Competition of Metro-P3 labelling by excess metronidazole in Helicobacter pylori 26695

To test whether the probe binds the same proteins as the drug itself, live H. pylori cells were first incubated with a hundredfold excess of unmodified metronidazole and then with the alkyne ether probe Metro-P3, and compared with cells given the probe alone. Labelled proteins were clicked to biotin azide, enriched on avidin and quantified by label-free mass spectrometry. Proteins whose capture drops after pre-treatment are sites that metronidazole also occupies.

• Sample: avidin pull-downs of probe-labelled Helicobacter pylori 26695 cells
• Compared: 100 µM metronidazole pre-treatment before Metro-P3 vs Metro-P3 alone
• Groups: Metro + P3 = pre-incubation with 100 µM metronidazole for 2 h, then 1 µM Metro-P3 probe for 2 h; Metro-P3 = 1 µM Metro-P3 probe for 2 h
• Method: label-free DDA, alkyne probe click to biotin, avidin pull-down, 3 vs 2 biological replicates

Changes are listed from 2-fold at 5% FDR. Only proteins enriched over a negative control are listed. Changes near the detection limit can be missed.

Of 746 proteins tested, none was higher and 1 lower in “Metro + P3” than in “Metro-P3”.

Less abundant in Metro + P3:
tpx (Thiol peroxidase): 4.3-fold, 3/3 agree, q=6e-06.

Pre-treatment with metronidazole lowers the capture of thiol peroxidase, showing that the parent drug engages the same protein as the ether probe. The reduction is partial, in line with the probe binding thiol peroxidase more strongly than metronidazole does.